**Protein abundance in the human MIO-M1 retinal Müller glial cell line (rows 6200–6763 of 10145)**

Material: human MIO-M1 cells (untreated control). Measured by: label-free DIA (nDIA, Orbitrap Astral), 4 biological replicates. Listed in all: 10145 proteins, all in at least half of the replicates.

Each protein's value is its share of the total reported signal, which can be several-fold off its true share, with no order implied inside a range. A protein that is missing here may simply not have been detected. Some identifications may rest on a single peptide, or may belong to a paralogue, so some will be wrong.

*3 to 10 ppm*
* ABHD4, (Lyso)-N-acylphosphatidylethanolamine lipase
* ABHD5, 1-acylglycerol-3-phosphate O-acyltransferase ABHD5
* ABL2, Tyrosine-protein kinase ABL2
* ACAD10, Acyl-CoA dehydrogenase family member 10
* ACAD11, Acyl-CoA dehydrogenase family member 11
* ACAN, Aggrecan core protein
* ACSS1, Acetyl-coenzyme A synthetase 2-like, mitochondrial
* ADAMTS4, A disintegrin and metalloproteinase with thrombospondin motifs 4
* ADARB1, Double-stranded RNA-specific editase 1
* AGAP1, Arf-GAP with GTPase, ANK repeat and PH domain-containing protein 1
* AKAP10, A-kinase anchor protein 10, mitochondrial
* ALDH1A1, Aldehyde dehydrogenase 1A1
* ALMS1, Centrosome-associated protein ALMS1
* AMBRA1, Activating molecule in BECN1-regulated autophagy protein 1
* AMD1, S-adenosylmethionine decarboxylase proenzyme
* AMZ2, Archaemetzincin-2
* ANKRD13D, Ankyrin repeat domain-containing protein 13D
* ANKRD35, Ankyrin repeat domain-containing protein 35
* ANKRD44, Serine/threonine-protein phosphatase 6 regulatory ankyrin repeat subunit B
* ANKRD54, Ankyrin repeat domain-containing protein 54
* AP5S1, AP-5 complex subunit sigma-1
* APBA1, Amyloid-beta A4 precursor protein-binding family A member 1
* APC, Adenomatous polyposis coli protein
* APH1B, Gamma-secretase subunit APH-1B
* APOBEC3B, DNA dC->dU-editing enzyme APOBEC-3B
* APTX, Aprataxin
* ARHGAP10, Rho GTPase-activating protein 10
* ARHGAP21, Rho GTPase-activating protein 21
* ARHGAP26, Rho GTPase-activating protein 26
* ARHGAP31, Rho GTPase-activating protein 31
* ARK2N, Protein ARK2N
* ARL4C, ADP-ribosylation factor-like protein 4C
* ARL5A, ADP-ribosylation factor-like protein 5A
* ARRB1, Beta-arrestin-1
* ARRB2, Beta-arrestin-2
* ARRDC1, Arrestin domain-containing protein 1
* ASAP3, Arf-GAP with SH3 domain, ANK repeat and PH domain-containing protein 3
* ASB6, Ankyrin repeat and SOCS box protein 6
* ASB9, Ankyrin repeat and SOCS box protein 9
* ASXL2, Putative Polycomb group protein ASXL2
* ATAT1, Alpha-tubulin N-acetyltransferase 1
* ATE1, Arginyl-tRNA--protein transferase 1
* ATG4A, Cysteine protease ATG4A
* ATP8B1, Phospholipid-transporting ATPase IC
* ATXN1, Ataxin-1
* AURKAIP1, Small ribosomal subunit protein mS38
* B4GALNT1, Beta-1,4 N-acetylgalactosaminyltransferase 1
* B4GALT2, Beta-1,4-galactosyltransferase 2
* B4GALT4, Beta-1,4-galactosyltransferase 4
* B4GAT1, Beta-1,4-glucuronyltransferase 1
* BBLN, Bublin coiled-coil protein
* BBS9, Protein PTHB1
* BEND3, BEN domain-containing protein 3
* BICC1, Protein bicaudal C homolog 1
* BIRC5, Baculoviral IAP repeat-containing protein 5
* BLTP2, Bridge-like lipid transfer protein family member 2
* BORCS7, BLOC-1-related complex subunit 7
* BRCA1, Breast cancer type 1 susceptibility protein
* BRD9, Bromodomain-containing protein 9
* BRMS1L, Breast cancer metastasis-suppressor 1-like protein
* BRWD1, Bromodomain and WD repeat-containing protein 1
* BTN2A1, Butyrophilin subfamily 2 member A1
* BTRC, F-box/WD repeat-containing protein 1A
* C14orf119, Uncharacterized protein C14orf119
* C1RL, Complement C1r subcomponent-like protein
* C2orf76, UPF0538 protein C2orf76
* C3, Complement C3
* CA5B, Carbonic anhydrase 5B, mitochondrial
* CAAP1, Caspase activity and apoptosis inhibitor 1
* CABLES1, CDK5 and ABL1 enzyme substrate 1
* CACUL1, CDK2-associated and cullin domain-containing protein 1
* CALCOCO1, Calcium-binding and coiled-coil domain-containing protein 1
* CAMKK1, Calcium/calmodulin-dependent protein kinase kinase 1
* CAPN15, Calpain-15
* CAV2, Caveolin-2
* CCDC59, Thyroid transcription factor 1-associated protein 26
* CCN2, CCN family member 2
* CCNC, Cyclin-C
* CCND3, G1/S-specific cyclin-D3
* CCNL1, Cyclin-L1
* CCNT1, Cyclin-T1
* CCNYL1, Cyclin-Y-like protein 1
* CD180, CD180 antigen
* CDC25C, M-phase inducer phosphatase 3
* CDCA3, Cell division cycle-associated protein 3
* CDK17, Cyclin-dependent kinase 17
* CDK19, Cyclin-dependent kinase 19
* CDK5RAP1, Mitochondrial tRNA methylthiotransferase CDK5RAP1
* CDK5RAP2, CDK5 regulatory subunit-associated protein 2
* CEBPB, CCAAT/enhancer-binding protein beta
* CENPE, Centromere-associated protein E
* CENPI, Centromere protein I
* CENPL, Centromere protein L
* CENPQ, Centromere protein Q
* CENPU, Centromere protein U
* CEP135, Centrosomal protein of 135 kDa
* CEP192, Centrosomal protein of 192 kDa
* CEP78, Centrosomal protein of 78 kDa
* CHD2, Chromodomain-helicase-DNA-binding protein 2
* CHD9, Chromodomain-helicase-DNA-binding protein 9
* CHKA, Choline kinase alpha
* CHURC1, Protein Churchill
* CLCN6, H(+)/Cl(-) exchange transporter 6
* CLGN, Calmegin
* CLK3, Dual specificity protein kinase CLK3
* CLN3, Battenin
* CLSTN1, Calsyntenin-1
* CMIP, C-Maf-inducing protein
* CNIH1, Protein cornichon homolog 1
* CNOT8, CCR4-NOT transcription complex subunit 8
* COCH, Cochlin
* COL21A1, Collagen alpha-1(XXI) chain
* COL4A2, Collagen alpha-2(IV) chain
* CORO2A, Coronin-2A
* CPEB2, Cytoplasmic polyadenylation element-binding protein 2
* CRCP, DNA-directed RNA polymerase III subunit RPC9
* CREG1, Protein CREG1
* CRYL1, Lambda-crystallin homolog
* CWC25, Pre-mRNA-splicing factor CWC25 homolog
* CWF19L2, CWF19-like protein 2
* CYB5R4, Cytochrome b5 reductase 4
* DCAF6, DDB1- and CUL4-associated factor 6
* DCP1B, mRNA-decapping enzyme 1B
* DCP2, m7GpppN-mRNA hydrolase
* DCX, Neuronal migration protein doublecortin
* DDO, D-aspartate oxidase
* DENND1A, DENN domain-containing protein 1A
* DENND2B, DENN domain-containing protein 2B
* DENND2C, DENN domain-containing protein 2C
* DENND5A, DENN domain-containing protein 5A
* DENND6A, Protein DENND6A
* DFFB, DNA fragmentation factor subunit beta
* DGAT1, Diacylglycerol O-acyltransferase 1
* DHX32, Putative pre-mRNA-splicing factor ATP-dependent RNA helicase DHX32
* DICER1, Endoribonuclease Dicer
* DIPK2A, Divergent protein kinase domain 2A
* DMAC2L, ATP synthase subunit s, mitochondrial
* DNA2, DNA replication ATP-dependent helicase/nuclease DNA2
* DNAH9, Dynein axonemal heavy chain 9
* DNAJB14, DnaJ homolog subfamily B member 14
* DNAJC14, DnaJ homolog subfamily C member 14
* DNASE1L1, Deoxyribonuclease-1-like 1
* DNLZ, DNL-type zinc finger protein
* DPH6, Diphthine--ammonia ligase
* DPP8, Dipeptidyl peptidase 8
* DPT, Dermatopontin
* DSTYK, Dual serine/threonine and tyrosine protein kinase
* DTWD2, tRNA-uridine aminocarboxypropyltransferase 2
* DTX2, Probable E3 ubiquitin-protein ligase DTX2
* ECT2, Protein ECT2
* EEF1AKMT4, EEF1A lysine methyltransferase 4
* EFEMP1, EGF-containing fibulin-like extracellular matrix protein 1
* EML6, Echinoderm microtubule-associated protein-like 6
* ENG, Endoglin
* EP300, Histone acetyltransferase p300
* EPHB1, Ephrin type-B receptor 1
* ESRRB, Steroid hormone receptor ERR2
* ESS2, Splicing factor ESS-2 homolog
* EXOG, Nuclease EXOG, mitochondrial
* EXTL2, Exostosin-like 2
* F8A1, 40-kDa huntingtin-associated protein
* FADS3, Fatty acid desaturase 3
* FAIM, Fas apoptotic inhibitory molecule 1
* FAM171A2, Protein FAM171A2
* FAM210B, Protein FAM210B, mitochondrial
* FAM241B, Protein FAM241B
* FAM83D, Protein FAM83D
* FARP2, FERM, ARHGEF and pleckstrin domain-containing protein 2
* FASTKD3, FAST kinase domain-containing protein 3, mitochondrial
* FBLN1, Fibulin-1
* FBXL4, F-box/LRR-repeat protein 4
* FBXW9, F-box/WD repeat-containing protein 9
* FCGRT, IgG receptor FcRn large subunit p51
* FER, Tyrosine-protein kinase Fer
* FGF2, Fibroblast growth factor 2
* FHIP1B, FHF complex subunit HOOK-interacting protein 1B
* FHOD3, FH1/FH2 domain-containing protein 3
* FIG4, Polyphosphoinositide phosphatase
* FLRT1, Leucine-rich repeat transmembrane protein FLRT1
* FOSL2, Fos-related antigen 2
* FRMD5, FERM domain-containing protein 5
* FSAF1, 40S small subunit processome assembly factor 1
* FYN, Tyrosine-protein kinase Fyn
* GAP43, Neuromodulin
* GAS2L1, GAS2-like protein 1
* GASK1B, Golgi-associated kinase 1B
* GBP4, Guanylate-binding protein 4
* GFAP, Glial fibrillary acidic protein
* GFOD2, Glucose-fructose oxidoreductase domain-containing protein 2
* GLCE, D-glucuronyl C5-epimerase
* GNG11, Guanine nucleotide-binding protein G(I)/G(S)/G(O) subunit gamma-11
* GNG7, Guanine nucleotide-binding protein G(I)/G(S)/G(O) subunit gamma-7
* GON4L, GON-4-like protein
* GPATCH1, G patch domain-containing protein 1
* GPN2, GPN-loop GTPase 2
* GPRASP2, G-protein coupled receptor-associated sorting protein 2
* GPRIN1, G protein-regulated inducer of neurite outgrowth 1
* GRAMD1A, Protein Aster-A
* GTF2A2, Transcription initiation factor IIA subunit 2
* GTPBP3, 5-taurinomethyluridine-[tRNA] synthase subunit GTPB3, mitochondrial
* GTPBP8, GTP-binding protein 8
* HAUS2, HAUS augmin-like complex subunit 2
* HAUS8, HAUS augmin-like complex subunit 8
* HERC5, E3 ISG15--protein ligase HERC5
* HFE, Hereditary hemochromatosis protein
* HMGCR, 3-hydroxy-3-methylglutaryl-coenzyme A reductase
* HOMER1, Homer protein homolog 1
* HPS3, BLOC-2 complex member HPS3
* HSPB3, Heat shock protein beta-3
* HSPB7, Heat shock protein beta-7
* ICAM1, Intercellular adhesion molecule 1
* IFNGR1, Interferon gamma receptor 1
* IFT172, Intraflagellar transport protein 172 homolog
* IFT57, Intraflagellar transport protein 57 homolog
* IFT70A, Intraflagellar transport protein 70A
* IFT81, Intraflagellar transport protein 81 homolog
* IFT88, Intraflagellar transport protein 88 homolog
* IGFBP3, Insulin-like growth factor-binding protein 3
* IGFBP4, Insulin-like growth factor-binding protein 4
* INAFM2, Putative transmembrane protein INAFM2
* INO80, Chromatin-remodeling ATPase INO80
* INSR, Insulin receptor
* IP6K1, Inositol hexakisphosphate kinase 1
* IRS2, Insulin receptor substrate 2
* ITFG2, KICSTOR complex protein ITFG2
* ITGB8, Integrin beta-8
* ITM2C, Integral membrane protein 2C
* JMJD1C, Probable JmjC domain-containing histone demethylation protein 2C
* JMY, Junction-mediating and -regulatory protein
* JTB, Protein JTB
* KANSL2, KAT8 regulatory NSL complex subunit 2
* KBTBD2, Kelch repeat and BTB domain-containing protein 2
* KBTBD7, Kelch repeat and BTB domain-containing protein 7
* KCNN4, Intermediate conductance calcium-activated potassium channel protein 4
* KCTD10, BTB/POZ domain-containing adapter for CUL3-mediated RhoA degradation protein 3
* KCTD3, BTB/POZ domain-containing protein KCTD3
* KDM4A, Lysine-specific demethylase 4A
* KDM4B, Lysine-specific demethylase 4B
* KDM5A, Lysine-specific demethylase 5A
* KDM5D, Lysine-specific demethylase 5D
* KHDC4, KH homology domain-containing protein 4
* KIAA0930, Uncharacterized protein KIAA0930
* KIAA1671, Uncharacterized protein KIAA1671
* KIF16B, Kinesin-like protein KIF16B
* KLHL42, Kelch-like protein 42
* KLHL7, Kelch-like protein 7
* KLHL9, Kelch-like protein 9
* KMT2C, Histone-lysine N-methyltransferase 2C
* KRT9, Keratin, type I cytoskeletal 9
* KSR1, Kinase suppressor of Ras 1
* L1CAM, Neural cell adhesion molecule L1
* LCMT2, tRNA wybutosine-synthesizing protein 4
* LDB1, LIM domain-binding protein 1
* LDOC1, Protein LDOC1
* LENG1, Leukocyte receptor cluster member 1
* LGALS9, Galectin-9
* LIG4, DNA ligase 4
* LIN9, Protein lin-9 homolog
* LMF1, Lipase maturation factor 1
* LMO3, LIM domain only protein 3
* LMOD2, Leiomodin-2
* LOXL1, Lysyl oxidase homolog 1
* LOXL3, Lysyl oxidase homolog 3
* LRIF1, Ligand-dependent nuclear receptor-interacting factor 1
* LRRC1, Leucine-rich repeat-containing protein 1
* LRRC14, Leucine-rich repeat-containing protein 14
* LRRC8C, Volume-regulated anion channel subunit LRRC8C
* LSAMP, Limbic system-associated membrane protein
* LTBP1, Latent-transforming growth factor beta-binding protein 1
* LYRM7, Complex III assembly factor LYRM7
* MAN2A2, Alpha-mannosidase 2x
* MAOB, Amine oxidase [flavin-containing] B
* MAP2K7, Dual specificity mitogen-activated protein kinase kinase 7
* MAP3K6, Mitogen-activated protein kinase kinase kinase 6
* MAPK8, Mitogen-activated protein kinase 8
* MBTD1, MBT domain-containing protein 1
* MBTPS2, Membrane-bound transcription factor site-2 protease
* MCAT, Malonyl-CoA-acyl carrier protein transacylase, mitochondrial
* MCC, Colorectal mutant cancer protein
* MCUB, Calcium uniporter regulatory subunit MCUb, mitochondrial
* MED13, Mediator of RNA polymerase II transcription subunit 13
* MED28, Mediator of RNA polymerase II transcription subunit 28
* METTL14, N(6)-adenosine-methyltransferase non-catalytic subunit METTL14
* METTL21A, Protein N-lysine methyltransferase METTL21A
* MEX3C, RNA-binding E3 ubiquitin-protein ligase MEX3C
* MEX3D, RNA-binding protein MEX3D
* MIB1, E3 ubiquitin-protein ligase MIB1
* MIS18A, Protein Mis18-alpha
* MLH3, DNA mismatch repair protein Mlh3
* MLPH, Melanophilin
* MOCOS, Molybdenum cofactor sulfurase
* MON1B, Vacuolar fusion protein MON1 homolog B
* MPP2, MAGUK p55 subfamily member 2
* MRAS, Ras-related protein M-Ras
* MRGBP, MRG/MORF4L-binding protein
* MRM2, rRNA methyltransferase 2, mitochondrial
* MRPL32, Large ribosomal subunit protein bL32m
* MRPL52, Large ribosomal subunit protein mL52
* MRTFA, Myocardin-related transcription factor A
* MSANTD2, Myb/SANT-like DNA-binding domain-containing protein 2
* MT-CO3, Cytochrome c oxidase subunit 3
* MTFMT, Methionyl-tRNA formyltransferase, mitochondrial
* MTFP1, Mitochondrial fission process protein 1
* MTMR12, Myotubularin-related protein 12
* MTMR7, Phosphatidylinositol-3-phosphate phosphatase MTMR7
* MTX3, Metaxin-3
* MZT2A, Mitotic-spindle organizing protein 2A
* NAA30, N-alpha-acetyltransferase 30
* NAA38, N-alpha-acetyltransferase 38, NatC auxiliary subunit
* NAB1, NGFI-A-binding protein 1
* NAF1, H/ACA ribonucleoprotein complex non-core subunit NAF1
* NBR1, Next to BRCA1 gene 1 protein
* NDOR1, NADPH-dependent diflavin oxidoreductase 1
* NDST1, Bifunctional heparan sulfate N-deacetylase/N-sulfotransferase 1
* NEK1, Serine/threonine-protein kinase Nek1
* NFKBIA, NF-kappa-B inhibitor alpha
* NHSL1, NHS-like protein 1
* NID1, Nidogen-1
* NME4, Nucleoside diphosphate kinase, mitochondrial
* NME6, Nucleoside diphosphate kinase 6
* NMRK1, Nicotinamide riboside kinase 1
* NOMO1, BOS complex subunit NOMO1
* NOSTRIN, Nostrin
* NOTCH1, Neurogenic locus notch homolog protein 1
* NPRL3, GATOR1 complex protein NPRL3
* NRBP2, Nuclear receptor-binding protein 2
* NRDE2, Nuclear exosome regulator NRDE2
* NUDT15, Nucleotide triphosphate diphosphatase NUDT15
* NXT1, NTF2-related export protein 1
* OFD1, Centriole and centriolar satellite protein OFD1
* OSMR, Oncostatin-M-specific receptor subunit beta
* PAFAH2, Platelet-activating factor acetylhydrolase 2, cytoplasmic
* PAIP2, Polyadenylate-binding protein-interacting protein 2
* PANK1, Pantothenate kinase 1
* PANX1, Pannexin-1
* PARP10, Protein mono-ADP-ribosyltransferase PARP10
* PARVB, Beta-parvin
* PAX6, Paired box protein Pax-6
* PCBD2, Pterin-4-alpha-carbinolamine dehydratase 2
* PCDH1, Protocadherin-1
* PCDHB8, Protocadherin beta-8
* PCGF2, Polycomb group RING finger protein 2
* PCNX1, Pecanex-like protein 1
* PFKFB3, 6-phosphofructo-2-kinase/fructose-2,6-bisphosphatase 3
* PGAP1, GPI inositol-deacylase
* PHF10, PHD finger protein 10
* PHYKPL, 5-phosphohydroxy-L-lysine phospho-lyase
* PIBF1, Progesterone-induced-blocking factor 1
* PIPSL, Putative PIP5K1A and PSMD4-like protein
* PISD, Phosphatidylserine decarboxylase proenzyme, mitochondrial
* PITPNC1, Cytoplasmic phosphatidylinositol transfer protein 1
* PJA2, E3 ubiquitin-protein ligase Praja-2
* PKP4, Plakophilin-4
* PLAUR, Urokinase plasminogen activator surface receptor
* PLD2, Phospholipase D2
* PLTP, Phospholipid transfer protein
* PMS1, PMS1 protein homolog 1
* PNISR, Arginine/serine-rich protein PNISR
* PNPLA2, Patatin-like phospholipase domain-containing protein 2
* POGK, Pogo transposable element with KRAB domain
* POLG, DNA polymerase subunit gamma-1
* POLR3B, DNA-directed RNA polymerase III subunit RPC2
* POLR3D, DNA-directed RNA polymerase III subunit RPC4
* POLR3K, DNA-directed RNA polymerase III subunit RPC10
* POT1, Protection of telomeres protein 1
* PPP3CC, Serine/threonine-protein phosphatase 2B catalytic subunit gamma isoform
* PRKD3, Serine/threonine-protein kinase D3
* PRMT6, Protein arginine N-methyltransferase 6
* PRPF18, Pre-mRNA-splicing factor 18
* PRR3, Proline-rich protein 3
* PRXL2C, Peroxiredoxin-like 2C
* PSRC1, Proline/serine-rich coiled-coil protein 1
* PTPRJ, Receptor-type tyrosine-protein phosphatase eta
* PTTG1IP, Pituitary tumor-transforming gene 1 protein-interacting protein
* PTX3, Pentraxin-related protein PTX3
* PUS7L, Pseudouridylate synthase PUS7L
* PYROXD1, Pyridine nucleotide-disulfide oxidoreductase domain-containing protein 1
* RAB28, Ras-related protein Rab-28
* RAB29, Ras-related protein Rab-7L1
* RABL2A, Rab-like protein 2A
* RAD1, Cell cycle checkpoint protein RAD1
* RAD51, DNA repair protein RAD51 homolog 1
* RAD51AP1, RAD51-associated protein 1
* RALGAPA1, Ral GTPase-activating protein subunit alpha-1
* RANGRF, Ran guanine nucleotide release factor
* RASA4B, Ras GTPase-activating protein 4B
* RASSF2, Ras association domain-containing protein 2
* RBBP8, DNA endonuclease RBBP8
* RBM23, Probable RNA-binding protein 23
* RBM47, RNA-binding protein 47
* RBMXL1, RNA binding motif protein, X-linked-like-1
* RC3H1, Roquin-1
* REPIN1, DNA-binding protein REPIN1
* RERE, Arginine-glutamic acid dipeptide repeats protein
* RFK, Riboflavin kinase
* RHBDF2, Inactive rhomboid protein 2
* RIOK3, Serine/threonine-protein kinase RIO3
* RLF, Zinc finger protein Rlf
* RMDN2, Regulator of microtubule dynamics protein 2
* RNASEL, 2-5A-dependent ribonuclease
* RNF149, E3 ubiquitin-protein ligase RNF149
* RNF169, E3 ubiquitin-protein ligase RNF169
* RP9, Retinitis pigmentosa 9 protein
* RPP14, Ribonuclease P protein subunit p14
* RPP25, Ribonuclease P protein subunit p25
* RREB1, Ras-responsive element-binding protein 1
* RRP36, Ribosomal RNA processing protein 36 homolog
* RSBN1, Lysine-specific demethylase 9
* RSPRY1, RING finger and SPRY domain-containing protein 1
* RTL8B, Retrotransposon Gag-like protein 8B
* SASH1, SAM and SH3 domain-containing protein 1
* SBF2, Myotubularin-related protein 13
* SCAP, Sterol regulatory element-binding protein cleavage-activating protein
* SCARF2, Scavenger receptor class F member 2
* SCYL3, Protein-associating with the carboxyl-terminal domain of ezrin
* SDHAF2, Succinate dehydrogenase assembly factor 2, mitochondrial
* SEC14L1, SEC14-like protein 1
* SEMA4C, Semaphorin-4C
* SENP1, Sentrin-specific protease 1
* SERF2, Small EDRK-rich factor 2
* SESN2, Sestrin-2
* SESTD1, SEC14 domain and spectrin repeat-containing protein 1
* SEZ6L2, Seizure 6-like protein 2
* SH3RF1, E3 ubiquitin-protein ligase SH3RF1
* SHARPIN, Sharpin
* SHISA4, Protein shisa-4
* SHROOM1, Protein Shroom1
* SIAE, Sialate O-acetylesterase
* SIAH1, E3 ubiquitin-protein ligase SIAH1
* SIDT2, SID1 transmembrane family member 2
* SIK3, Serine/threonine-protein kinase SIK3
* SIKE1, Suppressor of IKBKE 1
* SIPA1, Signal-induced proliferation-associated protein 1
* SIRPB1, Signal-regulatory protein beta-1
* SIRT5, NAD-dependent protein deacylase sirtuin-5, mitochondrial
* SIRT6, NAD-dependent protein deacylase sirtuin-6
* SKA3, Spindle and kinetochore-associated protein 3
* SLBP, Histone RNA hairpin-binding protein
* SLC12A7, Solute carrier family 12 member 7
* SLC17A5, Sialin
* SLC25A35, Solute carrier family 25 member 35
* SLC25A44, Solute carrier family 25 member 44
* SLC27A5, Long-chain fatty acid transport protein 5
* SLC30A6, Zinc transporter 6
* SLC35B1, Solute carrier family 35 member B1
* SLC35C1, GDP-fucose transporter 1
* SLC41A3, Solute carrier family 41 member 3
* SLC46A1, Proton-coupled folate transporter
* SLC7A11, Cystine/glutamate transporter
* SLC7A2, Cationic amino acid transporter 2
* SLC9A1, Sodium/hydrogen exchanger 1
* SLC9A6, Sodium/hydrogen exchanger 6
* SMC1B, Structural maintenance of chromosomes protein 1B
* SMG7, Nonsense-mediated mRNA decay factor SMG7
* SMTN, Smoothelin
* SMURF1, E3 ubiquitin-protein ligase SMURF1
* SNRPB, Small nuclear ribonucleoprotein-associated proteins B and B'
* SNX16, Sorting nexin-16
* SP3, Transcription factor Sp3
* SPHK2, Sphingosine kinase 2
* STK11IP, Serine/threonine-protein kinase 11-interacting protein
* STON1, Stonin-1
* STX18, Syntaxin-18
* SUPT7L, STAGA complex 65 subunit gamma
* SV2A, Synaptic vesicle glycoprotein 2A
* SYT11, Synaptotagmin-11
* TADA3, Transcriptional adapter 3
* TAF10, Transcription initiation factor TFIID subunit 10
* TAF4, Transcription initiation factor TFIID subunit 4
* TAF6L, TAF6-like RNA polymerase II p300/CBP-associated factor-associated factor 65 kDa subunit 6L
* TANC2, Protein TANC2
* TANK, TRAF family member-associated NF-kappa-B activator
* TARBP1, tRNA (guanosine(18)-2'-O)-methyltransferase TARBP1
* TASOR2, Protein TASOR 2
* TBC1D22B, TBC1 domain family member 22B
* TBC1D9, TBC1 domain family member 9
* TBX3, T-box transcription factor TBX3
* TCF20, Transcription factor 20
* TCTN3, Tectonic-3
* TDP2, Tyrosyl-DNA phosphodiesterase 2
* TDRKH, Tudor and KH domain-containing protein
* TFE3, Transcription factor E3
* TGFB2, Transforming growth factor beta-2 proprotein
* THEM4, Acyl-coenzyme A thioesterase THEM4
* TLK1, Serine/threonine-protein kinase tousled-like 1
* TLK2, Serine/threonine-protein kinase tousled-like 2
* TMEM120A, Transmembrane protein 120A
* TMEM161A, Transmembrane protein 161A
* TMEM164, Transmembrane protein 164
* TMEM223, Transmembrane protein 223
* TMEM38B, Trimeric intracellular cation channel type B
* TMEM45A, Transmembrane protein 45A
* TMEM59, Transmembrane protein 59
* TMEM68, DGAT1/2-independent enzyme synthesizing storage lipids
* TMEM9, Proton-transporting V-type ATPase complex assembly regulator TMEM9
* TMEM94, Transmembrane protein 94
* TMOD2, Tropomodulin-2
* TMPPE, Transmembrane protein with metallophosphoesterase domain
* TOPBP1, DNA topoisomerase 2-binding protein 1
* TOR2A, Torsin-2A
* TOX, Thymocyte selection-associated high mobility group box protein TOX
* TPPP3, Tubulin polymerization-promoting protein family member 3
* TPST1, Protein-tyrosine sulfotransferase 1
* TRAPPC10, Trafficking protein particle complex subunit 10
* TRAPPC13, Trafficking protein particle complex subunit 13
* TREX1, Three-prime repair exonuclease 1
* TRMT13, tRNA:m(4)X modification enzyme TRM13 homolog
* TRMU, Mitochondrial tRNA-specific 2-thiouridylase 1
* TRPM4, Transient receptor potential cation channel subfamily M member 4
* TRPM7, Transient receptor potential cation channel subfamily M member 7
* TSEN2, tRNA-splicing endonuclease subunit Sen2
* TSPAN3, Tetraspanin-3
* TTC28, Tetratricopeptide repeat protein 28
* TTC38, Tetratricopeptide repeat protein 38
* TTC7A, Tetratricopeptide repeat protein 7A
* TTL, Tubulin--tyrosine ligase
* TUT7, Terminal uridylyltransferase 7
* TWIST2, Twist-related protein 2
* TWNK, Twinkle mtDNA helicase
* TYK2, Non-receptor tyrosine-protein kinase TYK2
* TYW1, S-adenosyl-L-methionine-dependent tRNA 4-demethylwyosine synthase TYW1
* UBR3, E3 ubiquitin-protein ligase UBR3
* UIMC1, BRCA1-A complex subunit RAP80
* ULBP2, UL16-binding protein 2
* UNK, RING finger protein unkempt homolog
* USP22, Ubiquitin carboxyl-terminal hydrolase 22
* USP33, Ubiquitin carboxyl-terminal hydrolase 33
* UTP23, rRNA-processing protein UTP23 homolog
* VCAM1, Vascular cell adhesion protein 1
* VGLL4, Transcription cofactor vestigial-like protein 4
* VPS72, Vacuolar protein sorting-associated protein 72 homolog
* WASF3, Actin-binding protein WASF3
* WDR19, WD repeat-containing protein 19
* WDR37, WD repeat-containing protein 37
* WDR73, Integrator complex assembly factor WDR73
* WDR89, WD repeat-containing protein 89
* WDTC1, WD and tetratricopeptide repeats protein 1
* WRN, Bifunctional 3'-5' exonuclease/ATP-dependent helicase WRN
* WWC2, Protein WWC2
* WWC3, Protein WWC3
* WWP2, NEDD4-like E3 ubiquitin-protein ligase WWP2
* XYLB, Xylulose kinase
* YJU2, Splicing factor YJU2
* ZBED1, E3 SUMO-protein ligase ZBED1
* ZBTB33, Transcriptional regulator Kaiso
* ZC3HAV1L, Zinc finger CCCH-type antiviral protein 1-like
* ZCCHC17, Zinc finger CCHC domain-containing protein 17
* ZDHHC17, Palmitoyltransferase ZDHHC17
* ZEB1, Zinc finger E-box-binding homeobox 1
* ZEB2, Zinc finger E-box-binding homeobox 2
* ZFAND1, AN1-type zinc finger protein 1
* ZFAND2B, AN1-type zinc finger protein 2B
* ZFHX3, Zinc finger homeobox protein 3
* ZFP36L2, mRNA decay activator protein ZFP36L2
* ZFYVE26, Zinc finger FYVE domain-containing protein 26
* ZHX2, Zinc fingers and homeoboxes protein 2
* ZMIZ1, Zinc finger MIZ domain-containing protein 1
* ZNF217, Zinc finger protein 217
* ZNF24, Zinc finger protein 24
* ZNF646, Zinc finger protein 646
* ZNF668, Zinc finger protein 668
* ZNF672, Zinc finger protein 672
* ZNF768, Zinc finger protein 768
* ZWINT, Outer kinetochore KNL1 complex subunit ZWINT